Title: Mus musculus Fryl – FRY like transcription coactivator

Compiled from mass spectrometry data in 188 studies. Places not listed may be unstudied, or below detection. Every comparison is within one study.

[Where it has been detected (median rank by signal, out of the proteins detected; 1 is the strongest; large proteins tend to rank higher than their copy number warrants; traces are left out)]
quadriceps muscle; no. 140 of 3100 (1 study)
bone marrow-derived macrophages (Mus musculus with Mycobacterium avium); no. 140 of 2100 (1 study)
glomeruli; no. 440 of 9700 (1 study)
cortical astrocytes; no. 610 of 6500 (1 study)
bEnd.3 cells; no. 760 of 5600 (1 study)
N9 microglia; no. 940 of 6300 (1 study)
NSC-34 cells; no. 1100 of 6300 (1 study)
thalamus; no. 1300 of 8800 (1 study)
lymph node T cells; no. 1300 of 7000 (1 study)
B cells; no. 1300 of 6800 (2 studies, 300 to 2300)
podocytes; no. 1200 of 5500 (2 studies, 660 to 1800)
kidney glomerulus; no. 1600 of 8800 (1 study)
forebrain; no. 1500 of 7600 (1 study)
astrocytes; no. 1400 of 6200 (1 study)
mesangial cells; no. 1100 of 3500 (1 study)
CD4+ T cells; no. 1600 of 7100 (6 studies, 720 to 3400)
reticulocytes; no. 930 of 2000 (1 study)
mini-oocytes; no. 1600 of 6000 (1 study)
lineage-negative bone marrow cells; no. 1300 of 4000 (1 study)
spleen B cells; no. 1600 of 5900 (2 studies, 1600 to 1700)
Th17 cells; no. 1700 of 6000 (1 study)
MH22a cells; no. 1800 of 6300 (1 study)
spleen; no. 1900 of 7000 (6 studies, 210 to 3800)
activated B cells; no. 2100 of 7800 (2 studies, 1800 to 2400)
bone marrow inflammatory monocytes; no. 2000 of 6700 (1 study)
blood myeloid cells; no. 1900 of 6000 (1 study)
full-grown oocytes; no. 1600 of 4200 (1 study)
bone marrow; no. 2000 of 6200 (3 studies, 1800 to 2500)
bone marrow neutrophils; no. 1600 of 3800 (2 studies, 1200 to 1900)
ileum; no. 2000 of 6100 (1 study)
AML cells; no. 1900 of 5600 (1 study)
somites; no. 2200 of 7500 (1 study)
naive CD8+ T cells; no. 1800 of 4700 (2 studies, 1600 to 2000)
spinal cord neural stem cells; no. 1900 of 5400 (1 study)
anterior presomitic mesoderm; no. 2300 of 7500 (1 study)
neocortex; no. 1900 of 5100 (1 study)
testis; no. 2200 of 6600 (4 studies, 800 to 2500)
brain endothelial cells; no. 2200 of 6400 (2 studies, 1700 to 2600)
CD8+ T cells; no. 2300 of 6800 (7 studies, 810 to 4400)
distal colon; no. 2100 of 6000 (1 study)
proximal colon; no. 2100 of 5900 (1 study)
thymus; no. 2500 of 8000 (1 study)
retina; no. 1600 of 3100 (5 studies, 420 to 2900)
kidney; no. 2600 of 7900 (5 studies, 2100 to 4500)
posterior presomitic mesoderm; no. 2500 of 7400 (1 study)
Th2 cells; no. 2500 of 7200 (2 studies, 2400 to 2500)
gonadal white adipocytes; no. 2600 of 7600 (1 study)
spinal cord stem cell cultures; no. 2100 of 4900 (1 study)
B16 cells; no. 2200 of 5600 (1 study)
ML-1 cells; no. 2500 of 7000 (1 study)
blood progenitor cells; no. 2800 of 8300 (1 study)
primary myoblasts; no. 2400 of 6000 (1 study)
bone marrow-derived macrophages; no. 2500 of 6300 (2 studies, 810 to 4100)
brown adipose tissue; no. 1900 of 3600 (2 studies, 1300 to 2500)
Ba/F3 cells; no. 2300 of 5300 (2 studies, 1700 to 2900)
glomerular endothelial cells; no. 2000 of 4000 (1 study)
cytotoxic T cells; no. 2600 of 6600 (5 studies, 2000 to 2800)
liver sinusoidal endothelial cells; no. 2600 of 6500 (1 study)
LM3 cells; no. 2500 of 5800 (1 study)
Hoxb8-derived neutrophils; no. 2100 of 3900 (1 study)
T cells; no. 2400 of 5100 (2 studies, 2200 to 2500)
heart; no. 2500 of 5900 (5 studies, 680 to 2800)
preosteoclasts; no. 2500 of 5600 (1 study)
stomach; no. 2900 of 7700 (2 studies, 2400 to 3500)
C2C12 cells; no. 2600 of 6100 (2 studies, 1900 to 3400)
lung neutrophils; no. 2100 of 4000 (2 studies, 1800 to 2500)
synovial fluid cells; no. 1900 of 3100 (1 study)
calvaria; no. 2300 of 4600 (1 study)
forearm bone; no. 2700 of 6400 (1 study)
intestine; no. 3000 of 7600 (3 studies, 2500 to 3600)
embryonic fibroblasts; no. 2800 of 6800 (7 studies, 1900 to 4200)
NCU10K cells; no. 2100 of 3600 (1 study)
thoracic aorta; no. 3100 of 7900 (1 study)
lung; no. 2800 of 6600 (8 studies, middle half 2000 to 3600)
iKras PDAC cells; no. 2500 of 5100 (1 study)
primary neurons; no. 3400 of 9200 (1 study)
pelvis; no. 2800 of 6100 (1 study)
pancreatic cancer cells; no. 3100 of 7100 (1 study)
spleen T cells; no. 2100 of 3300 (1 study)
bone marrow monocytes; no. 2400 of 4100 (1 study)
femur; no. 2900 of 6200 (1 study)
aorta; no. 2600 of 4600 (2 studies, 2200 to 2900)
nucleus pulposus; no. 2500 of 4300 (1 study)
colon; no. 3300 of 7500 (1 study)
striatum; no. 3100 of 6500 (3 studies, 3000 to 3300)
liver; no. 3300 of 6800 (13 studies, middle half 2900 to 3700)
brain; no. 3200 of 6600 (13 studies, middle half 2400 to 3800)
osteoclasts; no. 2400 of 3500 (1 study)
prefrontal cortex; no. 3200 of 6300 (2 studies, 3000 to 3300)
IMG microglial cells; no. 3700 of 8100 (1 study)
embryonic stem cells; no. 3300 of 6200 (4 studies, 2700 to 4600)
mIMCD-3 cells; no. 2900 of 4700 (1 study)
mast cells; no. 3400 of 6600 (1 study)
Hoxb8 progenitor cells; no. 2900 of 4800 (1 study)
cerebral cortex; no. 3600 of 7200 (3 studies, 3600 to 4900)
MIN6 cells; no. 3900 of 8300 (1 study)
cancer-associated fibroblasts; no. 3200 of 5500 (1 study)
cortical neurons; no. 3500 of 6500 (4 studies, 2800 to 4500)
midbrain; no. 3200 of 5100 (1 study)
fibroblasts; no. 4000 of 7900 (1 study)
intestinal epithelial cells; no. 3900 of 7300 (1 study)
small intestine; no. 3300 of 5200 (1 study)
hippocampal neurons; no. 4000 of 7300 (2 studies, 3700 to 4300)
hippocampus; no. 3800 of 6700 (8 studies, middle half 3200 to 4000)
pluripotent stem cells; no. 3900 of 7000 (1 study)
large intestine; no. 4000 of 7300 (1 study)
nucleus accumbens; no. 3500 of 5400 (1 study)
marginal zone B cells; no. 3400 of 4900 (1 study)
splenic marginal zone B cells; no. 3400 of 4900 (1 study)
gastruloids; no. 3500 of 5000 (1 study)
cerebellum; no. 4000 of 6600 (3 studies, 3700 to 4600)
subcutaneous white adipose tissue; no. 4200 of 6100 (1 study)
gonadal adipose tissue; no. 4400 of 6400 (1 study)
hepatoma cells; no. 5100 of 8600 (1 study)
hematopoietic progenitor cells; no. 4600 of 6600 (1 study)
BV-2 cells; no. 5500 of 8100 (1 study)

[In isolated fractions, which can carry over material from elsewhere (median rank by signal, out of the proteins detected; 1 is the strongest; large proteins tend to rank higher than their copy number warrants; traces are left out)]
brain endothelial cells, extracellular vesicles; no. 230 of 4900 (1 study)
neocortex, 80S ribosomes; no. 520 of 2200 (1 study)
MH-S cells, extracellular vesicles; no. 1100 of 4300 (1 study)
spinal cord, insoluble fraction; no. 1100 of 3800 (1 study)
bone marrow neutrophils, neutrophil extracellular traps; no. 1200 of 4600 (1 study)

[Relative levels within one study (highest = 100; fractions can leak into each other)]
podocytes 100, mesangial cells 47, glomerular endothelial cells 15
brain 100, kidney 91, liver 53
bone marrow 100, spleen 92, lung 59, stomach 50, down to liver 23

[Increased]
TLR9 ligand added vs none, in wild-type B cells stimulated with anti-IgM and anti-CD40 — splenic CD23+ B cells from mice, purified and stimulated in vitro — 1.4x (n=4)
TLR9 ligand added vs none, in Rock1 knockout B cells stimulated with anti-IgM and anti-CD40 — splenic CD23+ B cells from mice, purified and stimulated in vitro — 1.4x (n=4)
day 4 neutrophils vs day 0 progenitors, control cells — neutrophils differentiated from mouse Hoxb8 cells for 4 days vs mouse Hoxb8 cell-derived progenitors, before differentiation — 1.7x (n=3)
hepatocyte Tsc1 knockout with RagA GTP vs wild type — livers of adult female mice after 24 h fasting — 1.5x (n=4)
postnatal day 5 vs day 2 — oocytes isolated from mouse ovaries — 3x (n=6)
Maea conditional knockout vs wild type — sorted blood reticulocytes of mice — 1.5x (n=3)
Ube2h conditional knockout vs wild type — sorted blood reticulocytes of mice — 2x (n=3)
Ypel5 conditional knockout vs wild type — sorted blood reticulocytes of mice — 1.4x (n=3)
Ube2h conditional knockout (Vav1-Cre) vs wild type — sorted blood reticulocytes of mice — 1.8x (n=3)
Maea conditional knockout (Vav1-Cre) vs wild type — sorted blood reticulocytes of mice — 2x (n=2)

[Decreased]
ZNG1 mutant vs wild type, both with Beng50 — cultured mouse cells with mutant ZNG1 vs cultured mouse cells with wild-type ZNG1 — 1.6x (n=4)
48 h of epiblast-like cell induction vs untreated — mouse embryonic stem cells (E14TG2a) differentiated towards epiblast-like cells — 3.1x (n=4)
72 h of epiblast-like cell induction vs untreated — mouse embryonic stem cells (E14TG2a) differentiated towards epiblast-like cells — 4.2x (n=4)
CHIR99021 only (PD0325901 withdrawn) for 1 day vs 2iL — mouse E14Tg2a embryonic stem cells — 1.7x (n=3)
CHIR99021 only (PD0325901 withdrawn) for 3 days vs 2iL — mouse E14Tg2a embryonic stem cells — 2.5x (n=3)
wild-type Citrobacter rodentium infection vs uninfected — intestinal epithelial cells isolated from the colon of mice — 1.3x (n=2)
Ndufs4 knockout vs non-targeting control — allograft tumors of mouse melanoma cells grown in C57BL/6 mice — 1.4x (n=4)
smooth muscle-specific LRP1 knockout vs wild type — superior mesenteric artery of 14-week-old mice — quantified only in wild type (n=4)

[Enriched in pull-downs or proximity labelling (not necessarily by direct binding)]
Homer1 intrabody-TurboID vs control TurboID — biotinylated proteins captured from hippocampal CA1 pyramidal neurons of mice — 4.3x (n=4)

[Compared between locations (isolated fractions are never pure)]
isolated brain endothelial cells vs full brain tissue — Mus musculus — 3.6x higher (n=4)
kidney vs brain — Mus musculus — 1.3x lower (n=2)
liver vs brain — Mus musculus — 1.9x lower (n=2)
lung vs liver, ZT7 — Mus musculus nuclear extract — 2.4x higher (n=3)
mesangial cells vs endothelial cells — Mus musculus — 3.1x higher (n=5)
pDC vs cDC1 — Mus musculus — 2.2x higher (n=4)
pDC vs cDC2 — Mus musculus — 1.7x higher (n=4)
podocytes vs endothelial cells — Mus musculus — 6.6x higher (n=5)

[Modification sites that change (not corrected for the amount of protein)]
S1958 phosphorylation (F8VQ05): BCNU and auranofin (2 h) vs untreated, both stimulated with insulin — 3T3-L1 adipocytes differentiated in culture from fibroblasts — 2.1x higher (n=4)
S1958 phosphorylation (F8VQ05): insulin stimulation vs no insulin, both untreated — 3T3-L1 adipocytes differentiated in culture from fibroblasts — 3.2x lower (n=4)
S1958 phosphorylation (F8VQ05): MEK inhibitor vs DMSO — mouse Ba/F3 pro-B cells expressing JAK2 V617F — quantified only in MEK inhibitor (n=4)
S1979 phosphorylation (F8VQ05): Ybx1 shRNA knockdown vs non-targeting shRNA — mouse Ba/F3 pro-B cells expressing JAK2 V617F — 1.8x lower (n=4)
S1979 phosphorylation (F8VQ05): 72 h of epiblast-like cell induction vs untreated — mouse embryonic stem cells (E14TG2a) differentiated towards epiblast-like cells — quantified only in 0 min (n=4)
S1982 phosphorylation (F8VQ05): JAK2 V617F vs wild-type JAK2, both untreated — mouse Ba/F3 pro-B cells expressing JAK2 — 1.9x higher (n=4)
S1982 phosphorylation (F8VQ05): EPO vs untreated, wild-type JAK2 — mouse Ba/F3 pro-B cells expressing JAK2 — 2.1x higher (n=4)
S1982 phosphorylation (F8VQ05): Ybx1 shRNA knockdown vs non-targeting shRNA — mouse Ba/F3 pro-B cells expressing JAK2 V617F — 1.8x lower (n=4)
S1982 phosphorylation (F8VQ05): 72 h of epiblast-like cell induction vs untreated — mouse embryonic stem cells (E14TG2a) differentiated towards epiblast-like cells — quantified only in 0 min (n=4)
S2273 phosphorylation (F8VQ05): pilocarpine-induced status epilepticus vs mock treatment, both 4 h after, diazepam given to both — hippocampus of adult male C57BL/6N mice — 1.7x higher (n=4)
S842 phosphorylation (A0A0J9YUH4): high KCl (56 mM, 5 min) vs low KCl (5.6 mM, 5 min) — cultured hippocampal neurons from mouse embryos (DIV21) — 1.6x lower (n=4)
T1960 phosphorylation (F8VQ05): BCNU and auranofin (2 h) vs untreated, both stimulated with insulin — 3T3-L1 adipocytes differentiated in culture from fibroblasts — 1.7x lower (n=4)
T1960 phosphorylation (F8VQ05): insulin stimulation vs no insulin, both untreated — 3T3-L1 adipocytes differentiated in culture from fibroblasts — 2.3x higher (n=4)
T1960 phosphorylation (F8VQ05): insulin (100 nM, 10 min) vs no insulin, in control cells — mouse 3T3-L1 adipocytes differentiated in culture — 4.5x higher (n=6)
T1960 phosphorylation (F8VQ05): insulin (100 nM, 10 min) vs no insulin, in antimycin A-treated cells — mouse 3T3-L1 adipocytes differentiated in culture — 7.1x higher (n=4)
T1960 phosphorylation (F8VQ05): MEK inhibitor vs DMSO — mouse Ba/F3 pro-B cells expressing JAK2 V617F — quantified only in MEK inhibitor (n=4)
T1960 phosphorylation (F8VQ05): human ULK1 re-expression vs vector control, both starved in HBSS — ULK1/ULK2 double knockout mouse embryonic fibroblasts — 1.9x lower (n=5)
T2624 phosphorylation (F8VQ05): insulin (100 nM, 10 min) vs no insulin, in MPQ-treated cells — mouse 3T3-L1 adipocytes differentiated in culture — 3.6x higher (n=4)